SAT2 Thialysine N-epsilon-acetyltransferase in Bos taurus

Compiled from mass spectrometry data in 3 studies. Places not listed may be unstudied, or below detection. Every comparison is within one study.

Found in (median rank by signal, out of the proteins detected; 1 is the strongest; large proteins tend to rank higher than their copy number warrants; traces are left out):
  liver  no. 400 of 720 (1 study)
  kidney  no. 1100 of 5200 (1 study)
  arcuate nucleus  no. 2800 of 4300 (1 study)